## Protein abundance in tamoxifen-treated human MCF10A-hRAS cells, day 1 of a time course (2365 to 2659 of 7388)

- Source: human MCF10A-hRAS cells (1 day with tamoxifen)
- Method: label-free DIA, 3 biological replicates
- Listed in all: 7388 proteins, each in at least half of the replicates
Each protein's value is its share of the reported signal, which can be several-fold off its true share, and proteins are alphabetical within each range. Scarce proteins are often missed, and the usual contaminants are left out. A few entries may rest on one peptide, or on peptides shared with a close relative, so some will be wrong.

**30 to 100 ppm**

| gene | protein |
| --- | --- |
| ABHD10 | Palmitoyl-protein thioesterase ABHD10, mitochondrial |
| ACTR1B | Beta-centractin |
| ADAM15 | Disintegrin and metalloproteinase domain-containing protein 15 |
| ADNP | Activity-dependent neuroprotector homeobox protein |
| AFG2A | ATPase family gene 2 protein homolog A |
| ANKFY1 | Rabankyrin-5 |
| ANKLE2 | Ankyrin repeat and LEM domain-containing protein 2 |
| APP | Amyloid-beta precursor protein |
| ARFGAP1 | ADP-ribosylation factor GTPase-activating protein 1 |
| ARHGAP29 | Rho GTPase-activating protein 29 |
| ARHGEF10 | Rho guanine nucleotide exchange factor 10 |
| ARHGEF16 | Rho guanine nucleotide exchange factor 16 |
| ARID1A | AT-rich interactive domain-containing protein 1A |
| ARPC1B | Actin-related protein 2/3 complex subunit 1B |
| ASL | Argininosuccinate lyase |
| ATG7 | Ubiquitin-like modifier-activating enzyme ATG7 |
| ATP6AP1 | V-type proton ATPase subunit S1 |
| BCKDHA | 2-oxoisovalerate dehydrogenase subunit alpha, mitochondrial |
| CASK | Peripheral plasma membrane protein CASK |
| CBR3 | Carbonyl reductase [NADPH] 3 |
| CCDC18 | Coiled-coil domain-containing protein 18 |
| CDK4 | Cyclin-dependent kinase 4 |
| CDK5RAP3 | CDK5 regulatory subunit-associated protein 3 |
| CELF1 | CUGBP Elav-like family member 1 |
| CHTOP | Chromatin target of PRMT1 protein |
| CMBL | Carboxymethylenebutenolidase homolog |
| COG2 | Conserved oligomeric Golgi complex subunit 2 |
| COMMD10 | COMM domain-containing protein 10 |
| COPS7A | COP9 signalosome complex subunit 7a |
| COX6B1 | Cytochrome c oxidase subunit 6B1 |
| CPSF7 | Cleavage and polyadenylation specificity factor subunit 7 |
| CREG1 | Protein CREG1 |
| CTPS2 | CTP synthase 2 |
| CTR9 | RNA polymerase-associated protein CTR9 homolog |
| CUL4A | Cullin-4A |
| CUX1 | Homeobox protein cut-like |
| CYB5R1 | NADH-cytochrome b5 reductase 1 |
| CZIB | CXXC motif containing zinc binding protein |
| DCTN3 | Dynactin subunit 3 |
| DCTN4 | Dynactin subunit 4 |
| DDRGK1 | DDRGK domain-containing protein 1 |
| DDX56 | Probable ATP-dependent RNA helicase DDX56 |
| DHODH | Dihydroorotate dehydrogenase (quinone), mitochondrial |
| DOHH | Deoxyhypusine hydroxylase |
| DUSP4 | Dual specificity protein phosphatase 4 |
| ENY2 | Transcription and mRNA export factor ENY2 |
| FAF1 | FAS-associated factor 1 |
| FAM114A2 | Protein FAM114A2 |
| FAM3C | Protein FAM3C |
| FAM98B | Protein FAM98B |
| FBP1 | Fructose-1,6-bisphosphatase 1 |
| FLOT1 | Flotillin-1 |
| FYTTD1 | UAP56-interacting factor |
| GAR1 | H/ACA ribonucleoprotein complex subunit 1 |
| GBA1 | Lysosomal acid glucosylceramidase |
| GGA1 | ADP-ribosylation factor-binding protein GGA1 |
| GMDS | GDP-mannose 4,6 dehydratase |
| GNAS | Guanine nucleotide-binding protein G(s) subunit alpha isoforms short |
| GNL1 | Guanine nucleotide-binding protein-like 1 |
| GOLGA5 | Golgin subfamily A member 5 |
| HYPK | Huntingtin-interacting protein K |
| IKBIP | Inhibitor of nuclear factor kappa-B kinase-interacting protein |
| ISYNA1 | Inositol-3-phosphate synthase 1 |
| ITPRID2 | Protein ITPRID2 |
| JUNB | Transcription factor JunB |
| KIFBP | KIF-binding protein |
| LAMA5 | Laminin subunit alpha-5 |
| LIMA1 | LIM domain and actin-binding protein 1 |
| LIN7C | Protein lin-7 homolog C |
| LRPAP1 | Alpha-2-macroglobulin receptor-associated protein |
| LSM5 | U6 snRNA-associated Sm-like protein LSm5 |
| LUC7L2 | Putative RNA-binding protein Luc7-like 2 |
| METTL1 | tRNA (guanine-N(7)-)-methyltransferase |
| MINPP1 | Multiple inositol polyphosphate phosphatase 1 |
| MOB3A | MOB kinase activator 3A |
| MRPL40 | Large ribosomal subunit protein mL40 |
| MRPS16 | Small ribosomal subunit protein bS16m |
| MRPS25 | Small ribosomal subunit protein mS25 |
| NDRG3 | Protein NDRG3 |
| NFKB2 | Nuclear factor NF-kappa-B p100 subunit |
| NFU1 | NFU1 iron-sulfur cluster scaffold homolog, mitochondrial |
| NT5DC1 | 5'-nucleotidase domain-containing protein 1 |
| NTPCR | Cancer-related nucleoside-triphosphatase |
| NUDT16L1 | Tudor-interacting repair regulator protein |
| OSBPL8 | Oxysterol-binding protein-related protein 8 |
| PARN | Poly(A)-specific ribonuclease PARN |
| PAWR | PRKC apoptosis WT1 regulator protein |
| PDPK1 | 3-phosphoinositide-dependent protein kinase 1 |
| PEX14 | Peroxisomal membrane protein PEX14 |
| PIEZO1 | Piezo-type mechanosensitive ion channel component 1 |
| PKP2 | Plakophilin-2 |
| PLD3 | 5'-3' exonuclease PLD3 |
| PLEK2 | Pleckstrin-2 |
| POLD1 | DNA polymerase delta catalytic subunit |
| POLR2E | DNA-directed RNA polymerases I, II, and III subunit RPABC1 |
| PPP2R5E | Serine/threonine-protein phosphatase 2A 56 kDa regulatory subunit epsilon isoform |
| PPP6C | Serine/threonine-protein phosphatase 6 catalytic subunit |
| PRORP | Mitochondrial ribonuclease P catalytic subunit |
| PSME4 | Proteasome activator complex subunit 4 |
| PXDN | Peroxidasin homolog |
| RAB25 | Ras-related protein Rab-25 |
| RABGAP1 | Rab GTPase-activating protein 1 |
| RAI14 | Ankycorbin |
| RALA | Ras-related protein Ral-A |
| RBM15 | RNA-binding protein 15 |
| RDH11 | Retinol dehydrogenase 11 |
| RDH13 | Retinol dehydrogenase 13 |
| RFC5 | Replication factor C subunit 5 |
| RHOG | Rho-related GTP-binding protein RhoG |
| RNF213 | E3 ubiquitin-protein ligase RNF213 |
| ROCK1 | Rho-associated protein kinase 1 |
| RTCA | RNA 3'-terminal phosphate cyclase |
| RTF1 | RNA polymerase-associated protein RTF1 homolog |
| SAMD9 | Sterile alpha motif domain-containing protein 9 |
| SARS2 | Serine--tRNA ligase, mitochondrial |
| SCIN | Scinderin |
| SCO1 | Protein SCO1 homolog, mitochondrial |
| SCYL2 | SCY1-like protein 2 |
| SEC61B | Protein transport protein Sec61 subunit beta |
| SETD3 | Actin-histidine N-methyltransferase |
| SIPA1 | Signal-induced proliferation-associated protein 1 |
| SLC20A1 | Sodium-dependent phosphate transporter 1 |
| SLC25A10 | Mitochondrial dicarboxylate carrier |
| SLC25A12 | Electrogenic aspartate/glutamate antiporter SLC25A12, mitochondrial |
| SLC7A6 | Y+L amino acid transporter 2 |
| SLX9 | Ribosome biogenesis protein SLX9 homolog |
| SMARCC2 | SWI/SNF complex subunit SMARCC2 |
| SRXN1 | Sulfiredoxin-1 |
| SUMO1 | Small ubiquitin-related modifier 1 |
| SWAP70 | Switch-associated protein 70 |
| TAOK3 | Serine/threonine-protein kinase TAO3 |
| TBCE | Tubulin-specific chaperone E |
| TBL1XR1 | F-box-like/WD repeat-containing protein TBL1XR1 |
| THNSL1 | Threonine synthase-like 1 |
| THOC1 | THO complex subunit 1 |
| THUMPD1 | THUMP domain-containing protein 1 |
| TMTC3 | Protein O-mannosyl-transferase TMTC3 |
| TXLNG | Gamma-taxilin |
| TXNDC9 | Thioredoxin domain-containing protein 9 |
| UBE2H | Ubiquitin-conjugating enzyme E2 H |
| UBE2V2 | Ubiquitin-conjugating enzyme E2 variant 2 |
| UFC1 | Ubiquitin-fold modifier-conjugating enzyme 1 |
| USP39 | Ubiquitin carboxyl-terminal hydrolase 39 |
| UTP15 | U3 small nucleolar RNA-associated protein 15 homolog |
| UTP18 | U3 small nucleolar RNA-associated protein 18 homolog |
| VAMP8 | Vesicle-associated membrane protein 8 |
| VPS26B | Vacuolar protein sorting-associated protein 26B |
| VPS33B | Vacuolar protein sorting-associated protein 33B |
| VPS37A | Vacuolar protein sorting-associated protein 37A |
| WASF2 | Actin-binding protein WASF2 |
| WDR3 | WD repeat-containing protein 3 |
| WDR55 | WD repeat-containing protein 55 |
| WDR75 | WD repeat-containing protein 75 |
| ZMYND8 | Protein kinase C-binding protein 1 |

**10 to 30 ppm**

| gene | protein name |
| --- | --- |
| A0A1B0GUL7 | Protein kinase domain-containing protein |
| AAGAB | Alpha- and gamma-adaptin-binding protein p34 |
| AATF | Protein AATF |
| ABHD14B | Putative protein-lysine deacylase ABHD14B |
| ADPRS | ADP-ribosylhydrolase ARH3 |
| AHCYL1 | S-adenosylhomocysteine hydrolase-like protein 1 |
| AP1S1 | AP-1 complex subunit sigma-1A |
| AP2S1 | AP-2 complex subunit sigma |
| ARF5 | ADP-ribosylation factor 5 |
| ARRDC1 | Arrestin domain-containing protein 1 |
| ATG9A | Autophagy-related protein 9A |
| BRAT1 | Integrator complex assembly factor BRAT1 |
| BRD4 | Bromodomain-containing protein 4 |
| CAB39L | Calcium-binding protein 39-like |
| CARHSP1 | Calcium-regulated heat-stable protein 1 |
| CEP170B | Centrosomal protein of 170 kDa protein B |
| CES2 | Cocaine esterase |
| CHCHD1 | Small ribosomal subunit protein mS37 |
| CLN6 | Ceroid-lipofuscinosis neuronal protein 6 |
| CNN3 | Calponin-3 |
| CPPED1 | Serine/threonine-protein phosphatase CPPED1 |
| CPVL | Probable serine carboxypeptidase CPVL |
| CSTF1 | Cleavage stimulation factor subunit 1 |
| CTBP2 | C-terminal-binding protein 2 |
| DDX52 | Probable ATP-dependent RNA helicase DDX52 |
| DHRS7B | Dehydrogenase/reductase SDR family member 7B |
| DNAJC10 | DnaJ homolog subfamily C member 10 |
| DNMT1 | DNA (cytosine-5)-methyltransferase 1 |
| DPY30 | Protein dpy-30 homolog |
| DUS2 | tRNA-dihydrouridine(20) synthase [NAD(P)+]-like |
| EMC2 | ER membrane protein complex subunit 2 |
| EML4 | Echinoderm microtubule-associated protein-like 4 |
| EPHB2 | Ephrin type-B receptor 2 |
| EPN1 | Epsin-1 |
| EXOSC4 | Exosome complex component RRP41 |
| FAM114A1 | Protein NOXP20 |
| FN1 | Fibronectin |
| FOXK1 | Forkhead box protein K1 |
| FXR2 | RNA-binding protein FXR2 |
| GAN | Gigaxonin |
| GATAD2B | Transcriptional repressor p66-beta |
| GCLC | Glutamate--cysteine ligase catalytic subunit |
| GDA | Guanine deaminase |
| GDPD3 | Lysophospholipase D GDPD3 |
| GEMIN4 | Gem-associated protein 4 |
| GET4 | Golgi to ER traffic protein 4 homolog |
| GMPPA | Mannose-1-phosphate guanylyltransferase regulatory subunit alpha |
| GTF3C5 | General transcription factor 3C polypeptide 5 |
| HEBP1 | Heme-binding protein 1 |
| IKBKB | Inhibitor of nuclear factor kappa-B kinase subunit beta |
| INTS1 | Integrator complex subunit 1 |
| KDM3B | Lysine-specific demethylase 3B |
| KIF2A | Kinesin-like protein |
| KLC2 | Kinesin light chain 2 |
| L2HGDH | L-2-hydroxyglutarate dehydrogenase, mitochondrial |
| LRRFIP2 | Leucine-rich repeat flightless-interacting protein 2 |
| LTN1 | E3 ubiquitin-protein ligase listerin |
| MAK16 | Protein MAK16 homolog |
| MFN2 | Mitofusin-2 |
| MGST3 | Glutathione S-transferase 3, mitochondrial |
| MIA3 | Transport and Golgi organization protein 1 homolog |
| MIX23 | Protein MIX23 |
| MOCOS | Molybdenum cofactor sulfurase |
| MPG | DNA-3-methyladenine glycosylase |
| MPHOSPH10 | U3 small nucleolar ribonucleoprotein protein MPP10 |
| MRPL23 | Large ribosomal subunit protein uL23m |
| MRPS15 | Small ribosomal subunit protein uS15m |
| MRPS18B | Small ribosomal subunit protein mS40 |
| MYADM | Myeloid-associated differentiation marker |
| NCK1 | SH2/SH3 adapter protein NCK1 |
| NCOA5 | Nuclear receptor coactivator 5 |
| NCOR2 | Nuclear receptor corepressor 2 |
| NDUFB5 | NADH dehydrogenase [ubiquinone] 1 beta subcomplex subunit 5, mitochondrial |
| NELFE | Negative elongation factor E |
| NME3 | Nucleoside diphosphate kinase 3 |
| NOL9 | Polynucleotide 5'-hydroxyl-kinase NOL9 |
| NPTN | Neuroplastin |
| NUDCD3 | NudC domain-containing protein 3 |
| NUP37 | Nucleoporin Nup37 |
| NUP85 | Nuclear pore complex protein Nup85 |
| NUP88 | Nuclear pore complex protein Nup88 |
| OGFR | Opioid growth factor receptor |
| OPLAH | 5-oxoprolinase |
| PALS2 | Protein PALS2 |
| PDP1 | [Pyruvate dehydrogenase [acetyl-transferring]]-phosphatase 1, mitochondrial |
| PDS5B | Sister chromatid cohesion protein PDS5 homolog B |
| PEA15 | Astrocytic phosphoprotein PEA-15 |
| PFN2 | Profilin-2 |
| PHF6 | PHD finger protein 6 |
| PHPT1 | 14 kDa phosphohistidine phosphatase |
| PI4K2A | Phosphatidylinositol 4-kinase type 2-alpha |
| PLS1 | Plastin-1 |
| POLDIP3 | Polymerase delta-interacting protein 3 |
| POLR1G | DNA-directed RNA polymerase I subunit RPA34 |
| PPIC | Peptidyl-prolyl cis-trans isomerase C |
| PPP6R3 | Serine/threonine-protein phosphatase 6 regulatory subunit 3 |
| PRKACA | cAMP-dependent protein kinase catalytic subunit alpha |
| PSMD9 | 26S proteasome non-ATPase regulatory subunit 9 |
| PTBP3 | Polypyrimidine tract-binding protein 3 |
| PTMS | Parathymosin |
| PVR | Poliovirus receptor |
| PYCARD | Apoptosis-associated speck-like protein containing a CARD |
| RAB13 | Ras-related protein Rab-13 |
| RAB32 | Ras-related protein Rab-32 |
| RABGAP1L | Rab GTPase-activating protein 1-like |
| RBM17 | Splicing factor 45 |
| RBM42 | RNA-binding protein 42 |
| RNF20 | E3 ubiquitin-protein ligase BRE1A |
| RNF40 | E3 ubiquitin-protein ligase BRE1B |
| RPP30 | Ribonuclease P protein subunit p30 |
| RPS6KA3 | Ribosomal protein S6 kinase alpha-3 |
| RPS6KB1 | Ribosomal protein S6 kinase beta-1 |
| SCAMP1 | Secretory carrier-associated membrane protein 1 |
| SCRN2 | Secernin-2 |
| SDC4 | Syndecan-4 |
| SELENBP1 | Methanethiol oxidase |
| SEZ6L2 | Seizure 6-like protein 2 |
| SHMT1 | Serine hydroxymethyltransferase, cytosolic |
| SLC16A1 | Monocarboxylate transporter 1 |
| SLC30A1 | Proton-coupled zinc antiporter SLC30A1 |
| SMAP | Small acidic protein |
| SNRPC | U1 small nuclear ribonucleoprotein C |
| SPTLC3 | Serine palmitoyltransferase 3 |
| SRPK1 | SRSF protein kinase 1 |
| SRSF5 | Serine/arginine-rich splicing factor 5 |
| SSH3 | Protein phosphatase Slingshot homolog 3 |
| STX12 | Syntaxin-12 |
| SYNJ2BP-COX16 | Cytochrome c oxidase assembly protein COX16 homolog, mitochondrial |
| TACO1 | Translational activator of cytochrome c oxidase 1 |
| TEX2 | Testis-expressed protein 2 |
| TGFBR2 | TGF-beta receptor type-2 |
| TMED4 | Transmembrane emp24 domain-containing protein 4 |
| TMEM214 | Transmembrane protein 214 |
| TRIM33 | E3 ubiquitin-protein ligase TRIM33 |
| UBE2Z | Ubiquitin-conjugating enzyme E2 Z |
| UNG | Uracil-DNA glycosylase |
| UTP11 | Probable U3 small nucleolar RNA-associated protein 11 |
| WDR11 | WD repeat-containing protein 11 |
| WDR6 | tRNA (34-2'-O)-methyltransferase regulator WDR6 |
| ZMYM2 | Zinc finger MYM-type protein 2 |
| ZNF622 | Cytoplasmic 60S subunit biogenesis factor ZNF622 |